Title: Human MDA-MB-468 breast cancer cells 2 hours after replacing methionine with homocysteine in the medium

MDA-MB-468 breast cancer cells cannot proliferate when methionine is replaced by homocysteine, because they cannot remethylate homocysteine fast enough to sustain synthesis of the methyl donor S-adenosylmethionine (SAM). Here, cells held for 2 hours in homocysteine medium are compared with cells in normal methionine medium.

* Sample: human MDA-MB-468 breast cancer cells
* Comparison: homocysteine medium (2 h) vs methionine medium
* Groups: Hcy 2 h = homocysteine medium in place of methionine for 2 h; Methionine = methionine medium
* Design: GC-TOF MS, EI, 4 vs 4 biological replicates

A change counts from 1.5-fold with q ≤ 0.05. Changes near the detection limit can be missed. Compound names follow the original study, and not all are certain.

Of 134 compounds tested, 3 were higher and 6 lower in “Hcy 2 h” than in “Methionine”.

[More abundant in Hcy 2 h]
Guanosine: 2.1×, 4/4 agree; Inosine: 2×, 4/4 agree; UDP-glucuronic acid: 1.8×, 4/4 agree.

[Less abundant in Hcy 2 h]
Adenine: 4.4×, 4/4 agree; 5'-Methylthioadenosine: 3.3×, 4/4 agree; Homoserine: 3×, 4/4 agree; Sorbitol: 2.9×, 4/4 agree; Cysteinylglycine: 2.2×, 4/4 agree; Glutamic acid: 1.5×, 4/4 agree.

The earliest falls are in 5'-methylthioadenosine and adenine. Both come from SAM through polyamine synthesis and the methionine salvage pathway, so their loss fits a reduced SAM supply. The nucleosides guanosine and inosine rise about two-fold.